## Pseudomonas aeruginosa gap2, Glyceraldehyde-3-phosphate dehydrogenase-like protein

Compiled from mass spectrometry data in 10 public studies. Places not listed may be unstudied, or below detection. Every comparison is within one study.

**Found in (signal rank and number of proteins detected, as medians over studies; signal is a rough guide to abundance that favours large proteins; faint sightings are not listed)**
cultured cells — no. 86 of 2400 (9 studies, middle half 76 to 91)
pellicle biofilm — no. 400 of 1800 (1 study)

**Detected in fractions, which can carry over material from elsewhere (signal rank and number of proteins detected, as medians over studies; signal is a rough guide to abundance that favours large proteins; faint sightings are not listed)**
cultured cells, polyphosphate granule-enriched pellet — no. 130 of 720 (1 study)

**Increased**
nutrient-replete growth vs 48 h nitrogen starvation — Pseudomonas aeruginosa UCBPP-PA14 cells in MOPS minimal medium — 5.7-fold (n=4)

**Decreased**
SsoPox W263I lactonase vs inactive SsoPox 5A8 — Pseudomonas aeruginosa PA14 cultures — 2.2-fold (n=4)
SsoPox W263I plus GcL lactonases vs inactive SsoPox 5A8 — Pseudomonas aeruginosa PA14 cultures — 1.8-fold (n=4)